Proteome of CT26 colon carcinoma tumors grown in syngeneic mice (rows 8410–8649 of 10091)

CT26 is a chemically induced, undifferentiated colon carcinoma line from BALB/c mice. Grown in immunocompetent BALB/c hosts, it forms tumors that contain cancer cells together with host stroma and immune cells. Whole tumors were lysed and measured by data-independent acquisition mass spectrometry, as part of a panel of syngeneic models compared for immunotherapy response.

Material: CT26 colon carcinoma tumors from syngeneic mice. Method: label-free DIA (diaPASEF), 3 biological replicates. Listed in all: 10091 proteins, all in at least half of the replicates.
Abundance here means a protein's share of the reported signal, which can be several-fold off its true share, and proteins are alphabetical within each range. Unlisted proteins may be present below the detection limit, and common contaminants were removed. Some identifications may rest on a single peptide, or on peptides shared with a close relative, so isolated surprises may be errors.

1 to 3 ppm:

| gene | protein name |
| --- | --- |
| Abca5 | Cholesterol transporter ABCA5 |
| Abcd2 | ATP-binding cassette sub-family D member 2 |
| Abl2 | Tyrosine-protein kinase ABL2 |
| Adgrg3 | Adhesion G protein-coupled receptor G3 |
| Adnp2 | Activity-dependent neuroprotector homeobox protein 2 |
| Adra2a | Alpha-2A adrenergic receptor |
| Aebp2 | Zinc finger protein AEBP2 |
| Akr1c18 | Aldo-keto reductase family 1 member C18 |
| Als2cl | ALS2 C-terminal-like protein |
| Anapc11 | Anaphase-promoting complex subunit 11 |
| Aph1c | Putative gamma-secretase subunit APH-1C |
| Arhgap21 | Rho GTPase-activating protein 21 |
| Arid5a | AT-rich interactive domain-containing protein 5A |
| Armcx3 | Armadillo repeat-containing X-linked protein 3 |
| Art3 | Ecto-ADP-ribosyltransferase 3 |
| Asrgl1 | Isoaspartyl peptidase/L-asparaginase |
| Bcdin3d | RNA 5'-monophosphate methyltransferase |
| Bhlhe40 | Class E basic helix-loop-helix protein 40 |
| Blzf1 | Golgin-45 |
| Bnc1 | Zinc finger protein basonuclin-1 |
| Btbd9 | BTB/POZ domain-containing protein 9 |
| Bub1 | Mitotic checkpoint serine/threonine-protein kinase BUB1 |
| C1qtnf1 | Complement C1q tumor necrosis factor-related protein 1 |
| C2 | Complement C2 |
| C9orf72 | Guanine nucleotide exchange factor C9orf72 homolog |
| Calhm6 | Calcium homeostasis modulator protein 6 |
| Camkk1 | Calcium/calmodulin-dependent protein kinase kinase 1 |
| Ccdc137 | Coiled-coil domain-containing protein 137 |
| Ccdc59 | Thyroid transcription factor 1-associated protein 26 |
| Ccdc69 | Coiled-coil domain-containing protein 69 |
| Cd244 | Natural killer cell receptor 2B4 |
| Cd86 | T-lymphocyte activation antigen CD86 |
| Cdr2 | Cerebellar degeneration-related protein 2 |
| Cenpm | Centromere protein M |
| Cenps | Centromere protein S |
| Cep20 | Centrosomal protein 20 |
| Cep350 | Centrosome-associated protein 350 |
| Cep78 | Centrosomal protein of 78 kDa |
| Chn2 | Beta-chimaerin |
| Chst11 | Carbohydrate sulfotransferase 11 |
| Clca1 | Calcium-activated chloride channel regulator 1 |
| Clmn | Calmin |
| Cln3 | Battenin |
| Crabp1 | Cellular retinoic acid-binding protein 1 |
| Cracr2b | EF-hand calcium-binding domain-containing protein 4A |
| Crim1 | Cysteine-rich motor neuron 1 protein |
| Cstf2t | Cleavage stimulation factor subunit 2 tau variant |
| Cyb5d2 | Neuferricin |
| Cyp2s1 | Cytochrome P450 2S1 |
| Dagla | Diacylglycerol lipase-alpha |
| Dcaf11 | DDB1- and CUL4-associated factor 11 |
| Dcp2 | m7GpppN-mRNA hydrolase |
| Dcun1d3 | DCN1-like protein 3 |
| Desi2 | Deubiquitinase DESI2 |
| Dlg3 | Disks large homolog 3 |
| Dnaaf9 | Dynein axonemal assembly factor 9 |
| Dnmt3c | DNA (cytosine-5)-methyltransferase 3C |
| Dolk | Dolichol kinase |
| Dstyk | Dual serine/threonine and tyrosine protein kinase |
| Dus1l | tRNA-dihydrouridine(16/17) synthase [NAD(P)(+)]-like |
| Echdc2 | Enoyl-CoA hydratase domain-containing protein 2, mitochondrial |
| Efnb1 | Ephrin-B1 |
| Enpep | Glutamyl aminopeptidase |
| Entpd4 | Ectonucleoside triphosphate diphosphohydrolase 4 |
| Epdr1 | Mammalian ependymin-related protein 1 |
| Erg | Transcriptional regulator ERG |
| Ermap | Erythroid membrane-associated protein |
| Fam193a | Protein FAM193A |
| Fbxl3 | F-box/LRR-repeat protein 3 |
| Fbxo21 | F-box only protein 21 |
| Fcn2 | Ficolin-2 |
| Fcrla | Fc receptor-like A |
| Flrt2 | Leucine-rich repeat transmembrane protein FLRT2 |
| Foxo1 | Forkhead box protein O1 |
| Frk | Tyrosine-protein kinase FRK |
| Gas2 | Growth arrest-specific protein 2 |
| Gdpgp1 | GDP-D-glucose phosphorylase 1 |
| Gimap1 | GTPase IMAP family member 1 |
| Gjc1 | Gap junction gamma-1 protein |
| Gpn2 | GPN-loop GTPase 2 |
| Gpnmb | Transmembrane glycoprotein NMB |
| H2ac20 | Histone H2A type 2-C |
| Hacd4 | Very-long-chain (3R)-3-hydroxyacyl-CoA dehydratase 4 |
| Haspin | Serine/threonine-protein kinase haspin |
| Hdac4 | Histone deacetylase 4 |
| Hgfac | Hepatocyte growth factor activator serine protease |
| Hid1 | Protein HID1 |
| Hide1 | Protein HIDE1 |
| Hif1a | Hypoxia-inducible factor 1-alpha |
| Hmbox1 | Homeobox-containing protein 1 |
| Ica1 | Islet cell autoantigen 1 |
| Ift81 | Intraflagellar transport protein 81 homolog |
| Igfbp4 | Insulin-like growth factor-binding protein 4 |
| Igkv9-120 | Immunoglobulin kappa chain variable 9-120 |
| Il36g | Interleukin-36 gamma |
| Il4r | Interleukin-4 receptor subunit alpha |
| Ino80b | INO80 complex subunit B |
| Inpp4b | Type II inositol 3,4-bisphosphate 4-phosphatase |
| Irak2 | Interleukin-1 receptor-associated kinase-like 2 |
| Irak3 | Interleukin-1 receptor-associated kinase 3 |
| Itgb2l | Integrin beta-2-like protein |
| Itgbl1 | Integrin beta-like protein 1 |
| Jak2 | Tyrosine-protein kinase JAK2 |
| Jpt1 | Jupiter microtubule associated homolog 1 |
| Klc3 | Kinesin light chain 3 |
| Klf5 | Krueppel-like factor 5 |
| Klhl26 | Kelch-like protein 26 |
| Klhl7 | Kelch-like protein 7 |
| Layn | Layilin |
| Limk1 | LIM domain kinase 1 |
| Lrr1 | Leucine-rich repeat protein 1 |
| Lrrc75a | Leucine-rich repeat-containing protein 75A |
| Lrrk1 | Leucine-rich repeat serine/threonine-protein kinase 1 |
| Ltc4s | Leukotriene C4 synthase |
| Mafb | Transcription factor MafB |
| Map1lc3a | Microtubule-associated protein 1 light chain 3 alpha |
| Map4k1 | Mitogen-activated protein kinase kinase kinase kinase 1 |
| Map4k2 | Mitogen-activated protein kinase kinase kinase kinase 2 |
| Mat1a | S-adenosylmethionine synthase isoform type-1 |
| Matn2 | Matrilin-2 |
| Mcph1 | Microcephalin |
| Med19 | Mediator of RNA polymerase II transcription subunit 19 |
| Metrnl | Meteorin-like protein |
| Mettl18 | Histidine protein methyltransferase 1 homolog |
| Mfap3 | Microfibril-associated glycoprotein 3 |
| Mfsd12 | Major facilitator superfamily domain-containing protein 12 |
| Mis18a | Protein Mis18-alpha |
| Mpnd | MPN domain-containing protein |
| Mtf1 | Metal regulatory transcription factor 1 |
| Mtm1 | Myotubularin |
| Mtrf1 | Peptide chain release factor 1, mitochondrial |
| N4bp3 | NEDD4-binding protein 3 |
| Nbea | Neurobeachin |
| Ndrg2 | Protein NDRG2 |
| Nek4 | Serine/threonine-protein kinase Nek4 |
| Nemp2 | Nuclear envelope integral membrane protein 2 |
| Neurl4 | Neuralized-like protein 4 |
| Nfkbie | NF-kappa-B inhibitor epsilon |
| Nod1 | Nucleotide-binding oligomerization domain-containing protein 1 |
| Nova2 | RNA-binding protein Nova-2 |
| Nr1h2 | Oxysterols receptor LXR-beta |
| Nr2f1 | COUP transcription factor 1 |
| Nr4a3 | Nuclear receptor subfamily 4 group A member 3 |
| Nrg1 | Pro-neuregulin-1, membrane-bound isoform |
| Ogfod2 | 2-oxoglutarate and iron-dependent oxygenase domain-containing protein 2 |
| Orm1 | Alpha-1-acid glycoprotein 1 |
| P2ry13 | P2Y purinoceptor 13 |
| Pals1 | Protein PALS1 |
| Papolg | Poly(A) polymerase gamma |
| Paqr7 | Membrane progestin receptor alpha |
| Pax2 | Paired box protein Pax-2 |
| Pgk2 | Phosphoglycerate kinase 2 |
| Pgm5 | Phosphoglucomutase-like protein 5 |
| Phf20l1 | PHD finger protein 20-like protein 1 |
| Phtf1 | Protein PHTF1 |
| Pigp | Phosphatidylinositol N-acetylglucosaminyltransferase subunit P |
| Pklr | Pyruvate kinase PKLR |
| Plekhm1 | Pleckstrin homology domain-containing family M member 1 |
| Plekhn1 | Probable pleckstrin homology domain-containing family N member 1 |
| Plxnb1 | Plexin-B1 |
| Ppm1e | Protein phosphatase 1E |
| Prkce | Protein kinase C epsilon type |
| Prkrip1 | PRKR-interacting protein 1 |
| Prodh | Proline dehydrogenase 1, mitochondrial |
| Prorsd1 | Prolyl-tRNA synthetase associated domain-containing protein 1 |
| Psd3 | PH and SEC7 domain-containing protein 3 |
| Pstpip2 | Proline-serine-threonine phosphatase-interacting protein 2 |
| Ptpn22 | Tyrosine-protein phosphatase non-receptor type 22 |
| Q08AU9 | UPF0450 protein C17orf58 homolog |
| Rab20 | Ras-related protein Rab-20 |
| Rassf5 | Ras association domain-containing protein 5 |
| Rbmy/Rbmyf9 | RNA-binding motif protein, Y chromosome |
| Reck | Reversion-inducing cysteine-rich protein with Kazal motifs |
| Rerg | Ras-related and estrogen-regulated growth inhibitor |
| Rgs17 | Regulator of G-protein signaling 17 |
| Rhoj | Rho-related GTP-binding protein RhoJ |
| Rnf157 | E3 ubiquitin ligase Rnf157 |
| Rnf166 | E3 ubiquitin-protein ligase RNF166 |
| Rpusd3 | Mitochondrial mRNA pseudouridine synthase Rpusd3 |
| Rrad | GTP-binding protein RAD |
| Rybp | RING1 and YY1-binding protein |
| Scara3 | Scavenger receptor class A member 3 |
| Scn8a | Sodium channel protein type 8 subunit alpha |
| Sec22a | Vesicle-trafficking protein SEC22a |
| Senp5 | Sentrin-specific protease 5 |
| Sfi1 | Protein SFI1 homolog |
| Shb | SH2 domain-containing adapter protein B |
| Sirt1 | NAD-dependent protein deacetylase sirtuin-1 |
| Slc26a2 | Sulfate transporter |
| Slc44a3 | Choline transporter-like protein 3 |
| Slc7a8 | Large neutral amino acids transporter small subunit 2 |
| Smox | Spermine oxidase |
| Smyd4 | Protein-lysine N-methyltransferase SMYD4 |
| Snapc3 | snRNA-activating protein complex subunit 3 |
| Snapc4 | snRNA-activating protein complex subunit 4 |
| Snx10 | Sorting nexin-10 |
| Sorl1 | Sortilin-related receptor |
| Spag5 | Sperm-associated antigen 5 |
| St7l | Suppressor of tumorigenicity 7 protein-like |
| Stfa1 | Stefin-1 |
| Syde1 | Rho GTPase-activating protein SYDE1 |
| Sytl2 | Synaptotagmin-like protein 2 |
| Taf10 | Transcription initiation factor TFIID subunit 10 |
| Tasp1 | Threonine aspartase 1 |
| Tbc1d10c | Carabin |
| Tceal9 | Transcription elongation factor A protein-like 9 |
| Tcp11l1 | T-complex protein 11-like protein 1 |
| Tesk1 | Dual specificity testis-specific protein kinase 1 |
| Tfap2a | Transcription factor AP-2-alpha |
| Tgfb3 | Transforming growth factor beta-3 proprotein |
| Tlr4 | Toll-like receptor 4 |
| Tm2d1 | TM2 domain-containing protein 1 |
| Tmco3 | Transmembrane and coiled-coil domain-containing protein 3 |
| Tmem39a | Transmembrane protein 39A |
| Tnfaip3 | Tumor necrosis factor alpha-induced protein 3 |
| Tnfrsf1b | Tumor necrosis factor receptor superfamily member 1B |
| Tnfsf12 | Tumor necrosis factor ligand superfamily member 12 |
| Tp53bp2 | Apoptosis-stimulating of p53 protein 2 |
| Traf3ip1 | TRAF3-interacting protein 1 |
| Traf3ip2 | E3 ubiquitin ligase TRAF3IP2 |
| Trem3 | Triggering receptor expressed on myeloid cells 3 |
| Trpt1 | tRNA 2'-phosphotransferase 1 |
| Tspan13 | Tetraspanin-13 |
| Ttc38 | Tetratricopeptide repeat protein 38 |
| Tusc1 | Tumor suppressor candidate gene 1 protein homolog |
| Ube3d | E3 ubiquitin-protein ligase E3D |
| Usp45 | Ubiquitin carboxyl-terminal hydrolase 45 |
| Vps54 | Vacuolar protein sorting-associated protein 54 |
| Wrap73 | WD repeat-containing protein WRAP73 |
| Zbtb43 | Zinc finger and BTB domain-containing protein 43 |
| Zc2hc1a | Zinc finger C2HC domain-containing protein 1A |
| Zfand1 | AN1-type zinc finger protein 1 |
| Zfp2 | Zinc finger protein ZFP2 |
| Znf106 | Zinc finger protein 106 |
| Znf22 | Zinc finger protein 22 |
| Znf281 | Zinc finger protein 281 |
| Znf382 | Zinc finger protein 382 |
| Znf48 | Zinc finger protein 48 |
| Znf652 | Zinc finger protein 652 |
| Zscan26 | Zinc finger and SCAN domain-containing protein 26 |